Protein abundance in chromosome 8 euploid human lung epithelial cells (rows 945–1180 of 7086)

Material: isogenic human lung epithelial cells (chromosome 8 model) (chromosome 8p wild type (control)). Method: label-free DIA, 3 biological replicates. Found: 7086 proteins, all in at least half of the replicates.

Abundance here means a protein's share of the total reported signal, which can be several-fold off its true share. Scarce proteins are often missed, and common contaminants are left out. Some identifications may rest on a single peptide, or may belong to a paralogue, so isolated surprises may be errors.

| rank | gene name | description | amount (ppm) |
| --- | --- | --- | --- |
| 945 | MRTO4 | mRNA turnover protein 4 homolog | 220 |
| 946 | EIF3D | Eukaryotic translation initiation factor 3 subunit D | 220 |
| 947 | HADH | Hydroxyacyl-coenzyme A dehydrogenase, mitochondrial | 220 |
| 948 | PSMB4 | Proteasome subunit beta type-4 | 220 |
| 949 | LETM1 | Mitochondrial proton/calcium exchanger protein | 220 |
| 950 | BLVRA | Biliverdin reductase A | 220 |
| 951 | JUP | Junction plakoglobin | 220 |
| 952 | KPNA1 | Importin subunit alpha-5 | 220 |
| 953 | ISOC1 | Isochorismatase domain-containing protein 1 | 220 |
| 954 | TOMM7 | Mitochondrial import receptor subunit TOM7 homolog | 220 |
| 955 | MAP2K1 | Dual specificity mitogen-activated protein kinase kinase 1 | 220 |
| 956 | EIF4E | Eukaryotic translation initiation factor 4E | 220 |
| 957 | VAPB | Vesicle-associated membrane protein-associated protein B/C | 220 |
| 958 | UPF1 | Regulator of nonsense transcripts 1 | 220 |
| 959 | LARP1 | La-related protein 1 | 220 |
| 960 | OSTC | Oligosaccharyltransferase complex subunit OSTC | 220 |
| 961 | PCMT1 | Protein-L-isoaspartate(D-aspartate) O-methyltransferase | 220 |
| 962 | LAMP1 | Lysosome-associated membrane glycoprotein 1 | 220 |
| 963 | GMPPB | Mannose-1-phosphate guanylyltransferase catalytic subunit beta | 220 |
| 964 | DTYMK | Thymidylate kinase | 220 |
| 965 | SNRPA | U1 small nuclear ribonucleoprotein A | 220 |
| 966 | LGALS3 | Galectin-3 | 220 |
| 967 | PMPCB | Mitochondrial-processing peptidase subunit beta | 220 |
| 968 | TIMM10 | Mitochondrial import inner membrane translocase subunit Tim10 | 220 |
| 969 | ECI1 | Enoyl-CoA delta isomerase 1, mitochondrial | 220 |
| 970 | NUP205 | Nuclear pore complex protein Nup205 | 220 |
| 971 | EHD1 | EH domain-containing protein 1 | 220 |
| 972 | ACAT1 | Acetyl-CoA acetyltransferase, mitochondrial | 220 |
| 973 | LAMB3 | Laminin subunit beta-3 | 220 |
| 974 | NAA50 | N-alpha-acetyltransferase 50 | 220 |
| 975 | SRI | Sorcin | 220 |
| 976 | PSMB7 | Proteasome subunit beta type-7 | 220 |
| 977 | LSM12 | Protein LSM12 | 220 |
| 978 | APMAP | Adipocyte plasma membrane-associated protein | 220 |
| 979 | COL17A1 | Collagen alpha-1(XVII) chain | 220 |
| 980 | PAK2 | Serine/threonine-protein kinase PAK 2 | 210 |
| 981 | ENOPH1 | Enolase-phosphatase E1 | 210 |
| 982 | GNG12 | Guanine nucleotide-binding protein G(I)/G(S)/G(O) subunit gamma-12 | 210 |
| 983 | CTNNBL1 | Beta-catenin-like protein 1 | 210 |
| 984 | LAMA3 | Laminin subunit alpha-3 | 210 |
| 985 | IVL | Involucrin | 210 |
| 986 | GLOD4 | Glyoxalase domain-containing protein 4 | 210 |
| 987 | DDX6 | Probable ATP-dependent RNA helicase DDX6 | 210 |
| 988 | RTCB | RNA-splicing ligase RtcB homolog | 210 |
| 989 | SAP18 | Histone deacetylase complex subunit SAP18 | 210 |
| 990 | EIF5B | Eukaryotic translation initiation factor 5B | 210 |
| 991 | DUT | Deoxyuridine 5'-triphosphate nucleotidohydrolase, mitochondrial | 210 |
| 992 | SMS | Spermine synthase | 210 |
| 993 | DYNC1I2 | Cytoplasmic dynein 1 intermediate chain 2 | 210 |
| 994 | TNS4 | Tensin-4 | 210 |
| 995 | PRPF8 | Pre-mRNA-processing-splicing factor 8 | 210 |
| 996 | SRRM2 | Serine/arginine repetitive matrix protein 2 | 210 |
| 997 | CCAR2 | Cell cycle and apoptosis regulator protein 2 | 210 |
| 998 | CHMP5 | Charged multivesicular body protein 5 | 210 |
| 999 | DHCR24 | Delta(24)-sterol reductase | 210 |
| 1000 | AP2A1 | AP-2 complex subunit alpha-1 | 210 |
| 1001 | MTPN | Myotrophin | 210 |
| 1002 | SEC11A | Signal peptidase complex catalytic subunit SEC11A | 210 |
| 1003 | DSP | Desmoplakin | 210 |
| 1004 | GLUD1 | Glutamate dehydrogenase 1, mitochondrial | 210 |
| 1005 | CAPRIN1 | Caprin-1 | 210 |
| 1006 | TFG | Protein TFG | 210 |
| 1007 | TNPO1 | Transportin-1 | 210 |
| 1008 | PTGR1 | Prostaglandin reductase 1 | 210 |
| 1009 | VBP1 | Prefoldin subunit 3 | 210 |
| 1010 | DBNL | Drebrin-like protein | 210 |
| 1011 | PRMT5 | Protein arginine N-methyltransferase 5 | 210 |
| 1012 | TCOF1 | Treacle protein | 210 |
| 1013 | PDAP1 | 28 kDa heat- and acid-stable phosphoprotein | 210 |
| 1014 | PKP3 | Plakophilin-3 | 210 |
| 1015 | TMCO1 | Calcium load-activated calcium channel | 210 |
| 1016 | HSD17B12 | Very-long-chain 3-oxoacyl-CoA reductase | 210 |
| 1017 | PFKL | ATP-dependent 6-phosphofructokinase, liver type | 210 |
| 1018 | CBR3 | Carbonyl reductase [NADPH] 3 | 210 |
| 1019 | TMEM33 | Transmembrane protein 33 | 210 |
| 1020 | CTBP1 | C-terminal-binding protein 1 | 210 |
| 1021 | MAOB | Amine oxidase [flavin-containing] B | 210 |
| 1022 | BLVRB | Flavin reductase (NADPH) | 200 |
| 1023 | PDHA1 | Pyruvate dehydrogenase E1 component subunit alpha, somatic form, mitochondrial | 200 |
| 1024 | ARPC5L | Actin-related protein 2/3 complex subunit 5-like protein | 200 |
| 1025 | POFUT1 | GDP-fucose protein O-fucosyltransferase 1 | 200 |
| 1026 | NDUFA5 | NADH dehydrogenase [ubiquinone] 1 alpha subcomplex subunit 5 | 200 |
| 1027 | GNL3 | Guanine nucleotide-binding protein-like 3 | 200 |
| 1028 | EDF1 | Endothelial differentiation-related factor 1 | 200 |
| 1029 | CARS1 | Cysteine--tRNA ligase, cytoplasmic | 200 |
| 1030 | PDLIM2 | PDZ and LIM domain protein 2 | 200 |
| 1031 | ACTBL2 | Beta-actin-like protein 2 | 200 |
| 1032 | SYPL1 | Synaptophysin-like protein 1 | 200 |
| 1033 | RBX1 | E3 ubiquitin-protein ligase RBX1 | 200 |
| 1034 | DCTN1 | Dynactin subunit 1 | 200 |
| 1035 | NDUFV2 | NADH dehydrogenase [ubiquinone] flavoprotein 2, mitochondrial | 200 |
| 1036 | SAFB2 | Scaffold attachment factor B2 | 200 |
| 1037 | EEF1E1 | Eukaryotic translation elongation factor 1 epsilon-1 | 200 |
| 1038 | DCTN2 | Dynactin subunit 2 | 200 |
| 1039 | SRP68 | Signal recognition particle subunit SRP68 | 200 |
| 1040 | ZNF207 | BUB3-interacting and GLEBS motif-containing protein ZNF207 | 200 |
| 1041 | LRRC47 | Leucine-rich repeat-containing protein 47 | 200 |
| 1042 | RPS27 | Small ribosomal subunit protein eS27 | 200 |
| 1043 | ANXA7 | Annexin A7 | 200 |
| 1044 | SRSF9 | Serine/arginine-rich splicing factor 9 | 200 |
| 1045 | PSMD2 | 26S proteasome non-ATPase regulatory subunit 2 | 200 |
| 1046 | CHCHD3 | MICOS complex subunit MIC19 | 200 |
| 1047 | PSMD8 | 26S proteasome non-ATPase regulatory subunit 8 | 200 |
| 1048 | ATP5PD | ATP synthase peripheral stalk subunit d, mitochondrial | 200 |
| 1049 | PNPT1 | Polyribonucleotide nucleotidyltransferase 1, mitochondrial | 200 |
| 1050 | UBXN1 | UBX domain-containing protein 1 | 200 |
| 1051 | TMSB10 | Thymosin beta-10 | 200 |
| 1052 | H1-10 | Histone H1.10 | 200 |
| 1053 | PGRMC1 | Membrane-associated progesterone receptor component 1 | 200 |
| 1054 | PFDN5 | Prefoldin subunit 5 | 200 |
| 1055 | ZNRD2 | Protein ZNRD2 | 200 |
| 1056 | TCEA1 | Transcription elongation factor A protein 1 | 200 |
| 1057 | SAMHD1 | Deoxynucleoside triphosphate triphosphohydrolase SAMHD1 | 200 |
| 1058 | SERPINB1 | Leukocyte elastase inhibitor | 200 |
| 1059 | PPAT | Amidophosphoribosyltransferase | 200 |
| 1060 | MYDGF | Myeloid-derived growth factor | 200 |
| 1061 | GRHPR | Glyoxylate reductase/hydroxypyruvate reductase | 200 |
| 1062 | FHL2 | Four and a half LIM domains protein 2 | 200 |
| 1063 | PFDN1 | Prefoldin subunit 1 | 200 |
| 1064 | USO1 | General vesicular transport factor p115 | 200 |
| 1065 | TARDBP | TAR DNA-binding protein 43 | 190 |
| 1066 | PBXIP1 | Pre-B-cell leukemia transcription factor-interacting protein 1 | 190 |
| 1067 | PPP4R3A | Serine/threonine-protein phosphatase 4 regulatory subunit 3A | 190 |
| 1068 | ANP32E | Acidic leucine-rich nuclear phosphoprotein 32 family member E | 190 |
| 1069 | DENR | Density-regulated protein | 190 |
| 1070 | GNPDA1 | Glucosamine-6-phosphate deaminase 1 | 190 |
| 1071 | FUBP3 | Far upstream element-binding protein 3 | 190 |
| 1072 | CBX3 | Chromobox protein homolog 3 | 190 |
| 1073 | DBN1 | Drebrin | 190 |
| 1074 | GNPNAT1 | Glucosamine 6-phosphate N-acetyltransferase | 190 |
| 1075 | COX7C | Cytochrome c oxidase subunit 7C, mitochondrial | 190 |
| 1076 | KCTD12 | BTB/POZ domain-containing protein KCTD12 | 190 |
| 1077 | UQCRH | Cytochrome b-c1 complex subunit 6, mitochondrial | 190 |
| 1078 | BCCIP | BRCA2 and CDKN1A-interacting protein | 190 |
| 1079 | MYO1B | Unconventional myosin-Ib | 190 |
| 1080 | LSM4 | U6 snRNA-associated Sm-like protein LSm4 | 190 |
| 1081 | SNRNP200 | U5 small nuclear ribonucleoprotein 200 kDa helicase | 190 |
| 1082 | SOWAHC | Ankyrin repeat domain-containing protein SOWAHC | 190 |
| 1083 | ARID2 | AT-rich interactive domain-containing protein 2 | 190 |
| 1084 | TUBA1C | Tubulin alpha-1C chain | 190 |
| 1085 | ALDH18A1 | Delta-1-pyrroline-5-carboxylate synthase | 190 |
| 1086 | SEC23A | Protein transport protein Sec23A | 190 |
| 1087 | PMPCA | Mitochondrial-processing peptidase subunit alpha | 190 |
| 1088 | COX6C | Cytochrome c oxidase subunit 6C | 190 |
| 1089 | TMEM109 | Voltage-gated monoatomic cation channel TMEM109 | 190 |
| 1090 | ALDH2 | Aldehyde dehydrogenase, mitochondrial | 190 |
| 1091 | CAPG | Macrophage-capping protein | 190 |
| 1092 | SLC2A1 | Solute carrier family 2, facilitated glucose transporter member 1 | 190 |
| 1093 | TMOD3 | Tropomodulin-3 | 190 |
| 1094 | EPHA2 | Ephrin type-A receptor 2 | 190 |
| 1095 | CLUH | Clustered mitochondria protein homolog | 190 |
| 1096 | TPP2 | Tripeptidyl-peptidase 2 | 190 |
| 1097 | PDCD6IP | Programmed cell death 6-interacting protein | 190 |
| 1098 | PITPNB | Phosphatidylinositol transfer protein beta isoform | 190 |
| 1099 | TRMT112 | Multifunctional methyltransferase subunit TRM112-like protein | 190 |
| 1100 | PPP1R18 | Phostensin | 190 |
| 1101 | TRIM25 | E3 ubiquitin/ISG15 ligase TRIM25 | 190 |
| 1102 | DDX27 | Probable ATP-dependent RNA helicase DDX27 | 190 |
| 1103 | ALDH1A1 | Aldehyde dehydrogenase 1A1 | 190 |
| 1104 | FXR2 | RNA-binding protein FXR2 | 190 |
| 1105 | TARS3 | Threonine--tRNA ligase 2, cytoplasmic | 190 |
| 1106 | RBM4B | RNA-binding protein 4B | 190 |
| 1107 | CD44 | CD44 antigen | 190 |
| 1108 | CPNE8 | Copine-8 | 190 |
| 1109 | RAC2 | Ras-related C3 botulinum toxin substrate 2 | 190 |
| 1110 | PSMB5 | Proteasome subunit beta type-5 | 190 |
| 1111 | HEBP2 | Heme-binding protein 2 | 190 |
| 1112 | CDC42BPG | Serine/threonine-protein kinase MRCK gamma | 190 |
| 1113 | PRAF2 | PRA1 family protein 2 | 190 |
| 1114 | VPS29 | Vacuolar protein sorting-associated protein 29 | 190 |
| 1115 | FBXO2 | F-box only protein 2 | 190 |
| 1116 | XPO1 | Exportin-1 | 180 |
| 1117 | LUZP1 | Leucine zipper protein 1 | 180 |
| 1118 | DLD | Dihydrolipoyl dehydrogenase, mitochondrial | 180 |
| 1119 | GMPPA | Mannose-1-phosphate guanylyltransferase regulatory subunit alpha | 180 |
| 1120 | CDV3 | Protein CDV3 homolog | 180 |
| 1121 | CDK4 | Cyclin-dependent kinase 4 | 180 |
| 1122 | NMT1 | Glycylpeptide N-tetradecanoyltransferase 1 | 180 |
| 1123 | PSMD13 | 26S proteasome non-ATPase regulatory subunit 13 | 180 |
| 1124 | U2AF1 | Splicing factor U2AF 35 kDa subunit | 180 |
| 1125 | MRPL49 | Large ribosomal subunit protein mL49 | 180 |
| 1126 | TAX1BP3 | Tax1-binding protein 3 | 180 |
| 1127 | TNPO2 | Transportin-2 | 180 |
| 1128 | XPOT | Exportin-T | 180 |
| 1129 | UBLCP1 | Ubiquitin-like domain-containing CTD phosphatase 1 | 180 |
| 1130 | RPA1 | Replication protein A 70 kDa DNA-binding subunit | 180 |
| 1131 | CSTF2 | Cleavage stimulation factor subunit 2 | 180 |
| 1132 | CYRIB | CYFIP-related Rac1 interactor B | 180 |
| 1133 | SSR1 | Translocon-associated protein subunit alpha | 180 |
| 1134 | TNKS1BP1 | 182 kDa tankyrase-1-binding protein | 180 |
| 1135 | NSUN2 | RNA cytosine C(5)-methyltransferase NSUN2 | 180 |
| 1136 | ATP6V1B2 | V-type proton ATPase subunit B, brain isoform | 180 |
| 1137 | MAT2B | Methionine adenosyltransferase 2 subunit beta | 180 |
| 1138 | EIF4A2 | Eukaryotic initiation factor 4A-II | 180 |
| 1139 | PFKP | ATP-dependent 6-phosphofructokinase, platelet type | 180 |
| 1140 | SAMM50 | Sorting and assembly machinery component 50 homolog | 180 |
| 1141 | HNRNPUL1 | Heterogeneous nuclear ribonucleoprotein U-like protein 1 | 180 |
| 1142 | SBDS | Ribosome maturation protein SBDS | 180 |
| 1143 | DDX18 | ATP-dependent RNA helicase DDX18 | 180 |
| 1144 | HSD17B4 | Peroxisomal multifunctional enzyme type 2 | 180 |
| 1145 | GNAI3 | Guanine nucleotide-binding protein G(i) subunit alpha-3 | 180 |
| 1146 | STK24 | Serine/threonine-protein kinase 24 | 180 |
| 1147 | TES | Testin | 180 |
| 1148 | ABRACL | Costars family protein ABRACL | 180 |
| 1149 | HSPBP1 | Hsp70-binding protein 1 | 180 |
| 1150 | UBAP2L | Ubiquitin-associated protein 2-like | 180 |
| 1151 | BASP1 | Brain acid soluble protein 1 | 180 |
| 1152 | SLC25A24 | Mitochondrial adenyl nucleotide antiporter SLC25A24 | 180 |
| 1153 | LGALS3BP | Galectin-3-binding protein | 180 |
| 1154 | GOLM1 | Golgi membrane protein 1 | 180 |
| 1155 | ARPC2 | Actin-related protein 2/3 complex subunit 2 | 180 |
| 1156 | UBE2V2 | Ubiquitin-conjugating enzyme E2 variant 2 | 180 |
| 1157 | EIF4G3 | Eukaryotic translation initiation factor 4 gamma 3 | 180 |
| 1158 | RFC4 | Replication factor C subunit 4 | 180 |
| 1159 | OGT | UDP-N-acetylglucosamine--peptide N-acetylglucosaminyltransferase 110 kDa subunit | 180 |
| 1160 | TWF1 | Twinfilin-1 | 180 |
| 1161 | TRMT10C | tRNA methyltransferase 10 homolog C | 180 |
| 1162 | NDRG1 | Protein NDRG1 | 180 |
| 1163 | SRP54 | Signal recognition particle subunit SRP54 | 180 |
| 1164 | SUCLG1 | Succinate--CoA ligase [ADP/GDP-forming] subunit alpha, mitochondrial | 180 |
| 1165 | UFD1 | Ubiquitin recognition factor in ER-associated degradation protein 1 | 180 |
| 1166 | DNAJB11 | DnaJ homolog subfamily B member 11 | 180 |
| 1167 | RANGAP1 | Ran GTPase-activating protein 1 | 180 |
| 1168 | SF3A1 | Splicing factor 3A subunit 1 | 180 |
| 1169 | SERPINB8 | Serpin B8 | 180 |
| 1170 | SUMO1 | Small ubiquitin-related modifier 1 | 180 |
| 1171 | RAB14 | Ras-related protein Rab-14 | 180 |
| 1172 | ACIN1 | Apoptotic chromatin condensation inducer in the nucleus | 180 |
| 1173 | PSMD6 | 26S proteasome non-ATPase regulatory subunit 6 | 180 |
| 1174 | BTF3L4 | Transcription factor BTF3 homolog 4 | 180 |
| 1175 | EIF3I | Eukaryotic translation initiation factor 3 subunit I | 180 |
| 1176 | GRSF1 | G-rich sequence factor 1 | 180 |
| 1177 | GALE | UDP-glucose 4-epimerase | 170 |
| 1178 | TRIM29 | Tripartite motif-containing protein 29 | 170 |
| 1179 | PLOD3 | Multifunctional procollagen lysine hydroxylase and glycosyltransferase LH3 | 170 |
| 1180 | PSMD1 | 26S proteasome non-ATPase regulatory subunit 1 | 170 |